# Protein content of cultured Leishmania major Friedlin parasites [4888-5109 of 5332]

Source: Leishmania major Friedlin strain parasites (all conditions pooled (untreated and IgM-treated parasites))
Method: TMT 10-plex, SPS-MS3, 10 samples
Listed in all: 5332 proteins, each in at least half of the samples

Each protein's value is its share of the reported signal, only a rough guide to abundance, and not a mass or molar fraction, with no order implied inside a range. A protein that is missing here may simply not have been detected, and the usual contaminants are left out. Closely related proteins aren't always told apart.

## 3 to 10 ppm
Gene,Accession,Protein
LmjF.01.0500,LmjF.01.0500:mRNA-p1,"fatty acyl CoA synthetase 2, putative"
LmjF.01.0670,LmjF.01.0670:mRNA-p1,"hypothetical protein, conserved"
LmjF.01.0730,LmjF.01.0730:mRNA-p1,"Meckel syndrome type 6 protein, putative"
LmjF.03.0240,LmjF.03.0240:mRNA-p1,"hypothetical protein, conserved"
LmjF.03.0730,LmjF.03.0730:mRNA-p1,"hypothetical protein, conserved"
LmjF.03.0780,LmjF.03.0780:mRNA-p1,"AGC/RSK family serine/threonine kinase, putative"
LmjF.03.0800,LmjF.03.0800:mRNA-p1,6-phosphofructo-2-kinase 1
LmjF.03.0820,LmjF.03.0820:mRNA-p1,"hypothetical protein, conserved"
LmjF.04.0040,LmjF.04.0040:mRNA-p1,hypothetical protein
LmjF.04.1060,LmjF.04.1060:mRNA-p1,hypothetical protein
LmjF.04.1150,LmjF.04.1150:mRNA-p1,"hypothetical protein, conserved"
LmjF.05.0230,LmjF.05.0230:mRNA-p1,"hydrogenase, putative"
LmjF.05.0770,LmjF.05.0770:mRNA-p1,"hypothetical protein, unknown function"
LmjF.06.0130,LmjF.06.0130:mRNA-p1,"conserved hypothetical protein, putative"
LmjF.06.0200,LmjF.06.0200:mRNA-p1,"hypothetical protein, conserved"
LmjF.06.0430,LmjF.06.0430:mRNA-p1,"hypothetical protein, conserved"
LmjF.06.0470,LmjF.06.0470:mRNA-p1,"condensin complex subunit 2, putative"
LmjF.06.0590,LmjF.06.0590:mRNA-p1,"hypothetical protein, conserved"
LmjF.06.0770,LmjF.06.0770:mRNA-p1,Double RNA binding domain protein 12
LmjF.06.1000,LmjF.06.1000:mRNA-p1,"SET domain containing protein, putative"
LmjF.06.1110,LmjF.06.1110:mRNA-p1,"hypothetical protein, conserved"
LmjF.07.0230,LmjF.07.0230:mRNA-p1,"Cytokine-induced anti-apoptosis inhibitor 1, Fe-S biogenesis, putative"
LmjF.07.0410,LmjF.07.0410:mRNA-p1,"hypothetical protein, conserved"
LmjF.08.0650,LmjF.08.0650:mRNA-p1,"DnaJ domain containing protein, putative"
LmjF.08.0990,LmjF.08.0990:mRNA-p1,"DnaJ domain containing protein, putative"
LmjF.08.1250,LmjF.08.1250:mRNA-p1,"hypothetical protein, conserved"
LmjF.09.0200,LmjF.09.0200:mRNA-p1,"NRDE protein, putative"
LmjF.09.0250,LmjF.09.0250:mRNA-p1,"DNA replication licensing factor MCM4, putative"
LmjF.09.1300,LmjF.09.1300:mRNA-p1,"PPPDE putative peptidase domain containing protein, putative"
LmjF.09.1450,LmjF.09.1450:mRNA-p1,"hypothetical protein, conserved"
LmjF.10.0330,LmjF.10.0330:mRNA-p1,"hypothetical protein, conserved"
LmjF.10.0480,LmjF.10.0480:mRNA-p1,"GP63, leishmanolysin"
LmjF.10.0830,LmjF.10.0830:mRNA-p1,"serine/threonine-protein kinase, putative"
LmjF.10.1200,LmjF.10.1200:mRNA-p1,"hypothetical protein, conserved"
LmjF.11.0460,LmjF.11.0460:mRNA-p1,"hypothetical protein, unknown function"
LmjF.11.1020,LmjF.11.1020:mRNA-p1,"hypothetical protein, conserved"
LmjF.11.1080,LmjF.11.1080:mRNA-p1,"palmitoyl acyltransferase 7, putative"
LmjF.11.1120,LmjF.11.1120:mRNA-p1,"hypothetical protein, conserved"
LmjF.11.1180,LmjF.11.1180:mRNA-p1,"60Kd inner membrane protein, putative"
LmjF.11.1200,LmjF.11.1200:mRNA-p1,"Organic solute transporter Ostalpha, putative"
LmjF.12.0110,LmjF.12.0110:mRNA-p1,"hypothetical protein, conserved"
LmjF.12.0520,LmjF.12.0520:mRNA-p1,"vacuolar ATP synthase subunit, putative"
LmjF.12.0620,LmjF.12.0620:mRNA-p1,"hypothetical protein, conserved"
LmjF.13.1440,LmjF.13.1440:mRNA-p1,"hypothetical protein, conserved"
LmjF.14.0040,LmjF.14.0040:mRNA-p1,J Biosynthesis Protein 2
LmjF.14.0560,LmjF.14.0560:mRNA-p1,"hypothetical protein, unknown function"
LmjF.14.0750,LmjF.14.0750:mRNA-p1,"hypothetical protein, conserved"
LmjF.14.0840,LmjF.14.0840:mRNA-p1,"SNF2 family helicase-like protein, putative"
LmjF.14.1170,LmjF.14.1170:mRNA-p1,"ras-like small GTPases, putative"
LmjF.14.1280,LmjF.14.1280:mRNA-p1,"NADP oxidoreductase coenzyme F420-dependent, putative"
LmjF.14.1380,LmjF.14.1380:mRNA-p1,"hypothetical protein, unknown function"
LmjF.15.0030,LmjF.15.0030:mRNA-p1,ATP diphosphohydrolase
LmjF.15.0400,LmjF.15.0400:mRNA-p1,"hypothetical protein, conserved"
LmjF.15.0650,LmjF.15.0650:mRNA-p1,"hypothetical protein, unknown function"
LmjF.16.0040,LmjF.16.0040:mRNA-p1,"2OG-Fe(II) oxygenase superfamily, putative"
LmjF.16.0120,LmjF.16.0120:mRNA-p1,"hypothetical protein, conserved"
LmjF.16.0300,LmjF.16.0300:mRNA-p1,"STE/STE20 serine/threonine-protein kinase, putative"
LmjF.16.0750,LmjF.16.0750:mRNA-p1,"hypothetical protein, unknown function"
LmjF.16.1220,LmjF.16.1220:mRNA-p1,"Cullin family/Cullin protein neddylation domain containing protein, putative"
LmjF.16.1570,LmjF.16.1570:mRNA-p1,"hypothetical protein, conserved"
LmjF.17.0380,LmjF.17.0380:mRNA-p1,"Qa-SNARE protein, putative"
LmjF.17.0490,LmjF.17.0490:mRNA-p1,"STE/STE11 serine/threonine-protein kinase, putative"
LmjF.17.0540,LmjF.17.0540:mRNA-p1,"ATPase family associated with various cellular activities (AAA), putative"
LmjF.17.0650,LmjF.17.0650:mRNA-p1,"hypothetical protein, conserved"
LmjF.17.0690,LmjF.17.0690:mRNA-p1,"hypothetical protein, conserved"
LmjF.17.0700,LmjF.17.0700:mRNA-p1,"Putative methyltransferase, putative"
LmjF.17.1140,LmjF.17.1140:mRNA-p1,"WW domain containing protein, putative"
LmjF.17.1270,LmjF.17.1270:mRNA-p1,"hypothetical protein, conserved"
LmjF.17.1375,LmjF.17.1375:mRNA-p1,"hypothetical protein, conserved"
LmjF.18.0900,LmjF.18.0900:mRNA-p1,"dolichyl-P-Man:GDP-ManGlcNAc2-PP-dolichyl beta-1,4-mannosyltransferase, putative"
LmjF.18.1070,LmjF.18.1070:mRNA-p1,"Vacuolar protein sorting-associated protein 16 homolog, putative"
LmjF.18.1250,LmjF.18.1250:mRNA-p1,"ttaggg binding factor, putative"
LmjF.19.0450,LmjF.19.0450:mRNA-p1,"hypothetical protein, conserved"
LmjF.19.1240,LmjF.19.1240.1:mRNA-p1,"hypothetical protein, conserved"
LmjF.20.0250,LmjF.20.0250:mRNA-p1,"deoxyhypusine synthase, putative"
LmjF.20.0640,LmjF.20.0640:mRNA-p1,"kinesin heavy chain, putative"
LmjF.20.0980,LmjF.20.0980:mRNA-p1,"hypothetical protein, conserved"
LmjF.20.1040,LmjF.20.1040:mRNA-p1,"hypothetical protein, conserved"
LmjF.21.0290,LmjF.21.0290:mRNA-p1,"hypothetical protein, conserved"
LmjF.21.0400,LmjF.21.0400:mRNA-p1,"Peptidase C19, ubiquitin carboxyl-terminal hydrolase, putative"
LmjF.21.1370,LmjF.21.1370:mRNA-p1,"hypothetical protein, unknown function"
LmjF.21.1870,LmjF.21.1870:mRNA-p1,"histone deacetylase, putative"
LmjF.22.0150,LmjF.22.0150:mRNA-p1,"Uncharacterized conserved protein (DUF2036), putative"
LmjF.22.1660,LmjF.22.1660:mRNA-p1,"hypothetical protein, conserved"
LmjF.23.0125,LmjF.23.0125:mRNA-p1,"cyclophilin 3, putative"
LmjF.23.0450,LmjF.23.0450:mRNA-p1,permease-like protein
LmjF.23.0590,LmjF.23.0590:mRNA-p1,"hypothetical protein, conserved"
LmjF.23.0900,LmjF.23.0900:mRNA-p1,"hypothetical protein, conserved"
LmjF.23.0980,LmjF.23.0980:mRNA-p1,"hypothetical protein, unknown function"
LmjF.23.1150,LmjF.23.1150:mRNA-p1,"hypothetical protein, conserved"
LmjF.23.1280,LmjF.23.1280:mRNA-p1,"hypothetical protein, conserved"
LmjF.24.0260,LmjF.24.0260:mRNA-p1,"hypothetical protein, conserved"
LmjF.24.0650,LmjF.24.0650:mRNA-p1,"PPPDE putative peptidase domain containing protein, putative"
LmjF.24.0900,LmjF.24.0900:mRNA-p1,"hypothetical protein, conserved"
LmjF.24.1020,LmjF.24.1020:mRNA-p1,"F-box domain/Galactose oxidase, central domain containing protein, putative"
LmjF.24.1040,LmjF.24.1040:mRNA-p1,"hypothetical protein, unknown function"
LmjF.24.1170,LmjF.24.1170.1:mRNA-p1,"hypothetical protein, conserved"
LmjF.24.1280,LmjF.24.1280:mRNA-p1,amastin-like surface protein-like protein
LmjF.24.1290,LmjF.24.1290:mRNA-p1,"WASH complex subunit 7, N-terminal/WASH complex subunit 7/WASH complex subunit 7, C-terminal, putative"
LmjF.24.1680,LmjF.24.1680:mRNA-p1,"Ssl1-like, putative"
LmjF.24.1730,LmjF.24.1730:mRNA-p1,"Calcium/calmodulin-dependent protein kinase kinase, putative"
LmjF.24.1905,LmjF.24.1905:mRNA-p1,"hypothetical protein, conserved"
LmjF.25.0440,LmjF.25.0440:mRNA-p1,"transcription factor IIIb, putative"
LmjF.25.0760,LmjF.25.0760:mRNA-p1,"hypothetical protein, conserved"
LmjF.25.1040,LmjF.25.1040:mRNA-p1,"hypothetical protein, conserved"
LmjF.25.1110,LmjF.25.1110:mRNA-p1,"hypothetical protein, conserved"
LmjF.25.1940,LmjF.25.1940:mRNA-p1,"hypothetical protein, conserved"
LmjF.25.2050,LmjF.25.2050:mRNA-p1,"helicase-like protein, putative"
LmjF.25.2070,LmjF.25.2070:mRNA-p1,Rieske
LmjF.26.0350,LmjF.26.0350:mRNA-p1,"Vps52 / Sac2 family, putative"
LmjF.26.0440,LmjF.26.0440:mRNA-p1,"hypothetical protein, conserved"
LmjF.26.1210,LmjF.26.1210:mRNA-p1,"aldo/keto reductase, putative"
LmjF.26.1410,LmjF.26.1410:mRNA-p1,"DnaJ domain containing protein, putative"
LmjF.26.2010,LmjF.26.2010:mRNA-p1,"hypothetical protein, conserved"
LmjF.26.2100,LmjF.26.2100:mRNA-p1,"kinetoplastid-specific phospho-protein phosphatase, putative"
LmjF.26.2110,LmjF.26.2110:mRNA-p1,"protein kinase, putative"
LmjF.27.0180,LmjF.27.0180:mRNA-p1,"hypothetical protein, conserved"
LmjF.27.0370,LmjF.27.0370:mRNA-p1,"hypothetical protein, conserved"
LmjF.27.0600,LmjF.27.0600:mRNA-p1,"hypothetical protein, conserved"
LmjF.27.0730,LmjF.27.0730.2:mRNA-p1,"reductase, putative"
LmjF.27.1170,LmjF.27.1170:mRNA-p1,"hypothetical protein, conserved"
LmjF.27.1430,LmjF.27.1430:mRNA-p1,"hypothetical protein, conserved"
LmjF.27.1990,LmjF.27.1990:mRNA-p1,"Rab-GTPase-TBC domain containing protein, putative"
LmjF.27.2440,LmjF.27.2440:mRNA-p1,"3-oxoacyl-ACP reductase, putative"
LmjF.28.0010,LmjF.28.0010:mRNA-p1,"hypothetical protein, conserved"
LmjF.28.0580,LmjF.28.0580:mRNA-p1,"Mitogen-activated protein kinase 8, putative"
LmjF.28.0820,LmjF.28.0820:mRNA-p1,"hypothetical protein, conserved"
LmjF.28.1170,LmjF.28.1170:mRNA-p1,"AN1-like zinc finger, putative"
LmjF.28.1260,LmjF.28.1260:mRNA-p1,"hypothetical protein, conserved"
LmjF.28.1330,LmjF.28.1330:mRNA-p1,"hypothetical protein, conserved"
LmjF.28.1900,LmjF.28.1900:mRNA-p1,"DnaJ domain containing protein, putative"
LmjF.29.0590,LmjF.29.0590:mRNA-p1,tfiih basal transcription factor complex helicase xpb subunit
LmjF.29.0970,LmjF.29.0970:mRNA-p1,"kinesin, putative"
LmjF.29.1220,LmjF.29.1220:mRNA-p1,"Family of unknown function (DUF572), putative"
LmjF.29.1840,LmjF.29.1840:mRNA-p1,"hypothetical protein, conserved"
LmjF.29.2010,LmjF.29.2010:mRNA-p1,"hypothetical protein, conserved"
LmjF.29.2610,LmjF.29.2610:mRNA-p1,"hypothetical protein, conserved"
LmjF.30.0770,LmjF.30.0770:mRNA-p1,"hypothetical protein, conserved"
LmjF.30.1620,LmjF.30.1620:mRNA-p1,"hypothetical protein, conserved"
LmjF.30.1970,LmjF.30.1970:mRNA-p1,"hypothetical protein, conserved"
LmjF.30.2030,LmjF.30.2030:mRNA-p1,"mannosyltransferase, putative"
LmjF.30.2050,LmjF.30.2050:mRNA-p1,ferric reductase transmembrane protein-like protein
LmjF.30.2140,LmjF.30.2140:mRNA-p1,"Domain of unknown function (DUF3336)/Patatin-like phospholipase, putative"
LmjF.30.2170,LmjF.30.2170:mRNA-p1,"E3 ubiquitin-protein ligase, putative"
LmjF.30.2540,LmjF.30.2540:mRNA-p1,AAA family ATPase-like protein
LmjF.30.2790,LmjF.30.2790:mRNA-p1,"Eukaryotic protein of unknown function (DUF872), putative"
LmjF.30.3370,LmjF.30.3370:mRNA-p1,"hypothetical protein, conserved"
LmjF.31.0170,LmjF.31.0170:mRNA-p1,"hypothetical protein, conserved"
LmjF.31.0300,LmjF.31.0300:mRNA-p1,"CRAL/TRIO domain containing protein, putative"
LmjF.31.0690,LmjF.31.0690:mRNA-p1,"hypothetical protein, conserved"
LmjF.31.0760,LmjF.31.0760:mRNA-p1,"hypothetical protein, unknown function"
LmjF.31.1470,LmjF.31.1470:mRNA-p1,"hypothetical protein, unknown function"
LmjF.32.0473,LmjF.32.0473:mRNA-p1,"Rtf2 RING-finger, putative"
LmjF.32.0600,LmjF.32.0600:mRNA-p1,"hypothetical protein, conserved"
LmjF.32.1030,LmjF.32.1030:mRNA-p1,"Maf-like protein, putative"
LmjF.32.1660,LmjF.32.1660:mRNA-p1,"hypothetical protein, conserved"
LmjF.32.2580,LmjF.32.2580:mRNA-p1,"hypothetical protein, conserved"
LmjF.32.2700,LmjF.32.2700:mRNA-p1,"hypothetical protein, conserved"
LmjF.32.2870,LmjF.32.2870:mRNA-p1,phosphatidate cytidylyltransferase-like protein
LmjF.32.3750,LmjF.32.3750:mRNA-p1,"Methyltransferase TYW3, putative"
LmjF.32.3880,LmjF.32.3880:mRNA-p1,"hypothetical protein, conserved"
LmjF.33.0250,LmjF.33.0250:mRNA-p1,"hypothetical protein, conserved"
LmjF.33.0440,LmjF.33.0440:mRNA-p1,"hypothetical protein, conserved"
LmjF.33.0500,LmjF.33.0500:mRNA-p1,"hypothetical protein, conserved"
LmjF.33.1080,LmjF.33.1080:mRNA-p1,"YEATS family, putative"
LmjF.33.1130,LmjF.33.1130:mRNA-p1,"hypothetical protein, conserved"
LmjF.33.1260,LmjF.33.1260:mRNA-p1,"hypothetical protein, conserved"
LmjF.33.1340,LmjF.33.1340:mRNA-p1,QA-SNARE protein putative
LmjF.33.1560,LmjF.33.1560:mRNA-p1,"sulfite exporter TauE/SafE, putative"
LmjF.33.2010,LmjF.33.2010:mRNA-p1,calpain protease-like protein
LmjF.33.2030,LmjF.33.2030:mRNA-p1,"hypothetical protein, conserved"
LmjF.33.2260,LmjF.33.2260:mRNA-p1,glycosyl hydrolase-like protein
LmjF.33.2480,LmjF.33.2480.2:mRNA-p1,"hypothetical protein, conserved"
LmjF.33.2670,LmjF.33.2670:mRNA-p1,"hypothetical protein, conserved"
LmjF.33.3260,LmjF.33.3260:mRNA-p1,ATP-binding cassette half-transporter I4
LmjF.34.0100,LmjF.34.0100:mRNA-p1,"PrimPol-like protein 2, putative"
LmjF.34.0340,LmjF.34.0340:mRNA-p1,"ATPase family associated with various cellular activities (AAA), putative"
LmjF.34.0430,LmjF.34.0430:mRNA-p1,"hypothetical protein, conserved"
LmjF.34.0620,LmjF.34.0620:mRNA-p1,"hypothetical protein, conserved"
LmjF.34.0940,LmjF.34.0940:mRNA-p1,"Wee1-like protein kinase, putative"
LmjF.34.1190,LmjF.34.1190:mRNA-p1,ATP-dependent RNA helicase-like protein
LmjF.34.2060,LmjF.34.2060:mRNA-p1,"hypothetical protein, conserved"
LmjF.34.2150,LmjF.34.2150:mRNA-p1,eukaryotic translation initiation factor 2-alpha kinase 2
LmjF.34.2670,LmjF.34.2670:mRNA-p1,NADPH-cytochrome p450 reductase-like protein
LmjF.34.2800,LmjF.34.2800:mRNA-p1,"tuzin, putative"
LmjF.34.4020,LmjF.34.4020:mRNA-p1,"hypothetical protein, conserved"
LmjF.35.0200,LmjF.35.0200:mRNA-p1,"hypothetical protein, conserved"
LmjF.35.1360,LmjF.35.1360:mRNA-p1,"hypothetical protein, unknown function"
LmjF.35.2030,LmjF.35.2030:mRNA-p1,"hypothetical protein, unknown function"
LmjF.35.2810,LmjF.35.2810:mRNA-p1,"transporter, putative"
LmjF.35.3050,LmjF.35.3050:mRNA-p1,"nucleic acid binding protein, putative"
LmjF.35.3180,LmjF.35.3180:mRNA-p1,"hypothetical protein, conserved"
LmjF.35.3990,LmjF.35.3990:mRNA-p1,"mitochondrial carrier protein, putative"
LmjF.35.4190,LmjF.35.4190:mRNA-p1,"hypothetical protein, conserved"
LmjF.35.5120,LmjF.35.5120:mRNA-p1,"hypothetical protein, conserved"
LmjF.36.0300,LmjF.36.0300:mRNA-p1,"Mutt-Nudix-related hydrolase 5, putative"
LmjF.36.0470,LmjF.36.0470:mRNA-p1,dihydrouridine synthase domain protein-like protein
LmjF.36.0830,LmjF.36.0830:mRNA-p1,"cAMP binding protein, putative"
LmjF.36.1310,LmjF.36.1310:mRNA-p1,"hypothetical protein, conserved"
LmjF.36.1540,LmjF.36.1540:mRNA-p1,"engulfment and cell motility domain 2, putative"
LmjF.36.2010,LmjF.36.2010:mRNA-p1,"hypothetical protein, conserved"
LmjF.36.2080,LmjF.36.2080:mRNA-p1,streptococcal hemagglutinin-like protein
LmjF.36.2120,LmjF.36.2120:mRNA-p1,"hypothetical protein, conserved"
LmjF.36.2190,LmjF.36.2190:mRNA-p1,"hypothetical protein, conserved"
LmjF.36.2630,LmjF.36.2630:mRNA-p1,"protein kinase, putative"
LmjF.36.3260,LmjF.36.3260:mRNA-p1,"hypothetical protein, conserved"
LmjF.36.3500,LmjF.36.3500:mRNA-p1,"hypothetical protein, conserved"
LmjF.36.3560,LmjF.36.3560:mRNA-p1,"phytoene synthase, putative"
LmjF.36.3600,LmjF.36.3600:mRNA-p1,"hypothetical protein, conserved"
LmjF.36.4410,LmjF.36.4410:mRNA-p1,"hypothetical protein, conserved"
LmjF.36.4850,LmjF.36.4850:mRNA-p1,"hypothetical protein, conserved"
LmjF.36.4895,LmjF.36.4895:mRNA-p1,"exosome-associated protein 4, putative"
LmjF.36.4990,LmjF.36.4990:mRNA-p1,tubulin delta chain
LmjF.36.5440,LmjF.36.5440:mRNA-p1,"SEP domain containing protein, putative"
LmjF.36.5470,LmjF.36.5470:mRNA-p1,"hypothetical protein, conserved"
LmjF.36.5550,LmjF.36.5550:mRNA-p1,"hypothetical protein, conserved"
LmjF.36.5810,LmjF.36.5810:mRNA-p1,"hypothetical protein, conserved"
LmjF.36.5840,LmjF.36.5840:mRNA-p1,"hypothetical protein, conserved"
LmjF.36.5860,LmjF.36.5860:mRNA-p1,a44l protein-like protein
LmjF.36.6630,LmjF.36.6630:mRNA-p1,"RNA editing complex protein, putative"
LmjF.36.6860,LmjF.36.6860:mRNA-p1,calphotin-like protein
LmjF.36.6900,LmjF.36.6900:mRNA-p1,"hypothetical protein, conserved"